Escherichia coli Uncharacterized chaperone protein YegD (yegD) [P36928]

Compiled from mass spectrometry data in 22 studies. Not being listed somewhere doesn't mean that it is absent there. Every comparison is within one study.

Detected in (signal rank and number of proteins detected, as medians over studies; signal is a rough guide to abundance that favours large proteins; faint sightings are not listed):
cultured cells (Escherichia coli with Escherichia phage hildybeyeler)	#1000 of 2400 (1 study)
cultured cells (Escherichia coli with Escherichia virus T7)	#1100 of 2700 (1 study)
cultured cells	#1100 of 2100 (17 studies, middle half 890 to 1400)

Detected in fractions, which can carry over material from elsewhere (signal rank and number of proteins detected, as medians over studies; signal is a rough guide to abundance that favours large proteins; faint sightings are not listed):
cultured cells, protein aggregates	#250 of 2400 (1 study)

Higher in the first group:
editing-deficient IleRS vs wild-type IleRS, both with clpB deletion and valine added — Escherichia coli K-12 cells — 1.6x (n=4)
aerobic vs anaerobic growth, wild type — uropathogenic Escherichia coli CFT073 cells grown in MOPS glucose minimal medium — 2.8x (n=3)
aerobic vs anaerobic growth, wild type — Escherichia coli K-12 MG1655 cells grown in MOPS glucose minimal medium — 2.1x (n=3)
45 min outgrowth vs stationary phase (0 min) — Escherichia coli K-12 cells growing in LB — quantified only in 45 min (n=2)
90 min outgrowth vs stationary phase (0 min) — Escherichia coli K-12 cells growing in LB — quantified only in 90 min (n=2)
5x rnpA49 amplification vs rnpA49 parent, both at 30 C — Escherichia coli K-12 MG1655 cultures — 1.6x (n=2)
recA deletion vs wild type, both treated with ciprofloxacin — Escherichia coli clinical isolate FI10 cultures in LB medium — 2.3x (n=6)
recA deletion vs wild type, both treated with ciprofloxacin — Escherichia coli clinical isolate FI14 cultures in LB medium — 2.1x (n=6)
corramycin (0.125x MIC) vs DMSO — Escherichia coli ATCC 25922 cells grown in LB to early stationary phase — 2.4x (n=4)

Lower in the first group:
early stationary phase vs exponential phase — Escherichia coli K-12 DH5α cells grown in M9LB medium — 1.5x (n=3)
nitroxoline-resistant mutant M7 vs wild type — Escherichia coli ATCC 25922 grown to early stationary phase in Mueller-Hinton broth — 1.7x (n=4)
nitroxoline-resistant mutant M10 vs wild type — Escherichia coli ATCC 25922 grown to early stationary phase in Mueller-Hinton broth — quantified only in wild type (n=4)

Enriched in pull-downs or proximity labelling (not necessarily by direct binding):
RpoC-3xFLAG pull-down vs no-FLAG control pull-down — anti-FLAG pull-downs from formaldehyde-crosslinked Escherichia coli MG1655 cultures — 7.8x (n=3)